**Ren1 Renin-1, Mus musculus**

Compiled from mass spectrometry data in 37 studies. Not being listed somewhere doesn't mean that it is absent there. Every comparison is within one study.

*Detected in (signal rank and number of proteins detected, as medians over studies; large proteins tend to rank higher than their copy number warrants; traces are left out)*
* prostate | no. 54 of 3100 (2 studies, 27 to 80)
* seminal vesicle fluid | no. 130 of 530 (2 studies, 19 to 240)
* kidney glomerulus | no. 670 of 8800 (1 study)
* glomeruli | no. 780 of 9700 (1 study)
* glomerulus | no. 710 of 6300 (3 studies, 680 to 720)
* kidney (Mus musculus with Mouse kidney parvovirus) | no. 480 of 2100 (1 study)
* kidney | no. 900 of 5700 (21 studies, middle half 690 to 1800)
* kidney cortex | no. 500 of 1700 (1 study)
* submandibular gland | no. 850 of 3600 (1 study)
* cerebrospinal fluid | no. 620 of 1800 (1 study)
* blood plasma | no. 730 of 2400 (1 study)
* kidney tubules | no. 1300 of 6100 (2 studies, 880 to 1700)
* saliva | no. 1100 of 2700 (1 study)

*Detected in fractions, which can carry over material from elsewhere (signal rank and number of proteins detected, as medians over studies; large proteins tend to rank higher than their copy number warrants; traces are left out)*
* kidney, nuclear extract | no. 1300 of 7200 (1 study)

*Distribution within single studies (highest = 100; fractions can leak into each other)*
* kidney 100, liver 18, brain 16
* kidney 100, liver 15, brain 9
* kidney 100

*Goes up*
* cytoplasmic fraction of bone marrow cells from INR leukemic mice co-cultured with bone marrow endothelial cells | Compound 27 Elovl1 inhibitor (5 days) vs vehicle | 2.4x (n=3)
* kidney of adult mice | unilateral ureteral obstruction vs sham operation | 3.1x (n=5)

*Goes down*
* kidney of male mice | ischemia-reperfusion injury vs sham, both on control diet | 1.6x (n=3)
* kidney of mice with hepatocyte-specific Uox deletion and control mice | liver-specific Uox knockout vs control | 2.1x (n=6)
* prostate tissue of mice | hormone pellet (8 weeks) vs untreated | 12x (n=7)

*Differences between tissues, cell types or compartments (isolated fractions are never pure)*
* Mus musculus | kidney vs brain | 6.3x higher (n=2)
* Mus musculus | kidney vs brain | 10x higher (n=2)
* Mus musculus nuclear extract | kidney vs liver, ZT4 | quantified only in Kidney ZT4 (n=3)
* Mus musculus nuclear extract | kidney vs liver, ZT7 | quantified only in Kidney ZT7 (n=3)
* Mus musculus nuclear extract | kidney vs liver, ZT10 | quantified only in Kidney ZT10 (n=3)